LOC100281315, Nascent polypeptide-associated complex alpha subunit-like protein, Zea mays

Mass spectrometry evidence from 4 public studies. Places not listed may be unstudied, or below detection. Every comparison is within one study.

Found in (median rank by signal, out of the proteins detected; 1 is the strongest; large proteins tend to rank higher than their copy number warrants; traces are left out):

• leaf (Zea mays with Bipolaris maydis); rank 92 of 680 (1 study)
• leaf; rank 540 of 1500 (3 studies, 400 to 590)

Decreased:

• low nitrogen (10% N) vs high nitrogen (100% N) [leaves of popcorn inbred line P2 (high nitrogen use efficiency) at V6 stage]: 2× (n=3)
• PEG osmotic stress vs control in sensitive line [leaves of popcorn maize seedlings of the osmotic-sensitive inbred line 1877-3]: 6.3× (n=3)